# Small ribosomal subunit protein bS16 (rpsP) in Bacillus subtilis

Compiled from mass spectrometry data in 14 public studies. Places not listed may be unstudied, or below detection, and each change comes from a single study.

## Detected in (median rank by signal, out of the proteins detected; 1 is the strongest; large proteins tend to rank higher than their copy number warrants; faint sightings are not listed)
* cultured cells [#64 of 1600 (8 studies, middle half 26 to 280)]
* pellicle biofilm [#120 of 2500 (1 study)]
* spores [#220 of 1500 (2 studies, 99 to 340)]
* spores and germinating cells [#330 of 1500 (1 study)]

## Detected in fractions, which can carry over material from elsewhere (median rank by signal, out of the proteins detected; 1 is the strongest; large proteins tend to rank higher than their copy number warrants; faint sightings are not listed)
* cultured cells, soluble fraction [#20 of 1700 (1 study)]
* cultured cells, cytosol [#42 of 930 (2 studies, 23 to 60)]

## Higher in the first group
* Bacillus subtilis PY79 cells with stop codons in rsbRA and rsbS and deletion of other stressosome components; 3% ethanol (60 min) vs untreated, in rsbRA/rsbS stop-codon strain: 1.7-fold (n=3)
* Bacillus subtilis cultures grown in LB medium at 37 °C; ymcA deletion vs wild type, 60 min after shift to 54 °C: 2.1-fold (n=3)

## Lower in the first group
* Bacillus subtilis 168 cells grown in LB; transition phase vs late exponential phase, wild type: 1.8-fold (n=4)